== Gys1 (Glycogen [starch] synthase, muscle), Rattus norvegicus [A2RRU1] ==

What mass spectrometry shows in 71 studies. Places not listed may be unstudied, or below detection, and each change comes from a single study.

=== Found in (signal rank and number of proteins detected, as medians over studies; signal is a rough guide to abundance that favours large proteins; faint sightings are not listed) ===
  plantaris muscle — #160 of 1100 (1 study)
  tibialis anterior muscle — #120 of 640 (1 study)
  left ventricle — #420 of 5400 (1 study)
  gastrocnemius muscle — #120 of 400 (1 study)
  left atrium — #520 of 5600 (1 study)
  right atrium — #550 of 5700 (1 study)
  right ventricle — #410 of 3200 (2 studies, 400 to 420)
  skeletal muscle — #380 of 2600 (2 studies, 330 to 440)
  heart left ventricle — #470 of 3300 (5 studies, 300 to 590)
  muscle — #320 of 1400 (1 study)
  cardiomyocyte-neuron co-culture — #430 of 2500 (1 study)
  heart ventricle — #460 of 2100 (1 study)
  heart — #520 of 2100 (14 studies, middle half 430 to 580)
  spinal cord — #970 of 6700 (2 studies, 200 to 1800)
  cardiomyocytes — #780 of 3500 (4 studies, 440 to 1500)
  NR8383 cells — #940 of 3700 (2 studies, 790 to 1100)
  primitive heart tube — #1300 of 7100 (1 study)
  cerebellar white matter — #1100 of 4900 (1 study)
  cerebellum molecular layer — #1200 of 5100 (1 study)
  lateral septum — #1100 of 3800 (1 study)
  PC12 cells — #1500 of 3600 (3 studies, 890 to 2000)
  bone marrow mesenchymal stromal cells — #2100 of 7300 (1 study)
  atrial cardiomyocytes — #1700 of 4400 (1 study)
  trigeminal ganglion — #1800 of 4800 (1 study)
  neurointermediate lobe of pituitary — #2300 of 7400 (2 studies, 1300 to 3400)
  frontal cortex — #2300 of 6700 (1 study)
  cardiac fibroblasts — #1500 of 2800 (1 study)
  hippocampus — #2400 of 6800 (4 studies, 1900 to 3700)
  nucleus accumbens — #2700 of 5900 (2 studies, 2500 to 2800)
  oligodendrocyte precursor cells — #2000 of 3400 (1 study)
  kidney tubules — #2700 of 5900 (1 study)
  cortical neurons — #2400 of 4700 (1 study)
  cultured neuronal cells — #2800 of 6300 (1 study)
  heart primordium — #3100 of 7200 (1 study)
  brain — #2700 of 5500 (2 studies, 1900 to 3500)
  lung — #3400 of 7600 (2 studies, 2400 to 4300)
  medial amygdala — #2600 of 4500 (1 study)
  R28 cells — #2600 of 4200 (1 study)
  cerebral cortex — #2600 of 3900 (1 study)
  INS-1 cells — #2900 of 5000 (1 study)
  medial prefrontal cortex — #2800 of 4500 (1 study)
  submandibular gland — #2900 of 4700 (1 study)
  kidney — #3800 of 7300 (3 studies, 3000 to 4400)
  glomerulus — #4100 of 6200 (1 study)

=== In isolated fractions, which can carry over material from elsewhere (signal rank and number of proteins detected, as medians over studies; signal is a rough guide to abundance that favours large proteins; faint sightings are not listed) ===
  BxPC-3 cells, extracellular vesicles (Homo sapiens with Rattus norvegicus) — #52 of 960 (1 study)

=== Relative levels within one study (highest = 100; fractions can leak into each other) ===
  skeletal muscle 100, heart 23, brain 3, lung 3, down to kidney 2
  skeletal muscle 100, lung 10, kidney 7, testis 3

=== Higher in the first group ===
  angiotumoroid (tumor cells plus microvascular fragments) vs microvascular fragment spheroid, in angiotumoroids of primary rat breast tumor cells co-cultured with adipose-derived microvascular fragments in low-attachment culture vs spheroids of rat adipose-derived microvascular fragments grown in low-attachment culture: 1.9-fold (n=4)
  3 days of differentiation vs undifferentiated myoblasts, in membrane-enriched fraction of rat L6 myoblast cell line differentiated into myotubes: 1.9-fold (n=3)
  7-day myotubes vs undifferentiated myoblasts, in membrane-enriched fraction of rat L6 myoblast cell line differentiated into myotubes: 2.2-fold (n=3)

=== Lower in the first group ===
  bile acid diet (1% w/w, 10 days) vs control diet, in colonic epithelial cells isolated from male Wistar Munich rats: 1.3-fold (n=5)
  Tbx18 transduction vs GFP transduction, in neonatal rat ventricular myocytes in culture: 1.4-fold (n=5)

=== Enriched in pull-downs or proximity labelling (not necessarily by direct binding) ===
  biotinylated (+H2O2) vs non-activated (-H2O2) Cavβ2b-APEX2 pull-down, in streptavidin pull-downs from adult rat cardiomyocytes expressing Cavβ2b-V5-APEX2, treated with biotin-phenol: quantified only in with H2O2 (n=3)

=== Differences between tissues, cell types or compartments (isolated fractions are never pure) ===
  cardiac fibroblasts vs cardiomyocytes, in Rattus norvegicus: 3.5-fold lower (n=3)
  left atrium vs left ventricle, in heart tissue of rats: 1.6-fold lower (n=3)
  skeletal muscle vs liver, both fresh frozen, in Rattus norvegicus: quantified only in muscle frozen (n=4)
  right atrium vs right ventricle, in heart tissue of rats: 1.5-fold lower (n=3)
  skeletal muscle vs heart, in Rattus norvegicus: 5.2-fold higher (n=8, technical repeats)
  leg muscle vs kidney, in Rattus norvegicus: 15-fold higher (n=4)

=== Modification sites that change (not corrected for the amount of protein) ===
  S698 phosphorylation (A2RRU1): aripiprazole vs untreated, in differentiated rat L6 myotubes: 2.3-fold lower (n=4)
  S701 phosphorylation (A2RRU1): aripiprazole vs untreated, in differentiated rat L6 myotubes: 2.5-fold lower (n=4)